Title: PA3827 LPS export ABC transporter permease LptG in Pseudomonas aeruginosa

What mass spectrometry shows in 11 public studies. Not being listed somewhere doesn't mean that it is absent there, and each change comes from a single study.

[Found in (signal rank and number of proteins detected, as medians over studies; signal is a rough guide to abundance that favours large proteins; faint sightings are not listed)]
  cultured cells (Pseudomonas aeruginosa with Pseudomonas phage WCHPA-P1) — rank 600 of 3400 (1 study)
  cultured cells — rank 1400 of 3100 (8 studies, middle half 1200 to 2000)
  cultured cells (Pseudomonas aeruginosa with Pseudomonas phage phiKZ) — rank 1700 of 3000 (2 studies)
  intracellular in epithelial cells (Pseudomonas aeruginosa with Homo sapiens) — rank 2800 of 4200 (1 study)

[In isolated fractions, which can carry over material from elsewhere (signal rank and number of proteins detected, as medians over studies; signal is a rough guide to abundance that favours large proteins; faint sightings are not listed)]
  cultured cells, extracellular vesicles — rank 540 of 1800 (1 study)

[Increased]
  carbenicillin (4 h) vs untreated 4 h control — Pseudomonas aeruginosa clinical isolate LESB58 grown in cation-adjusted Mueller-Hinton broth — 5.5-fold (n=4)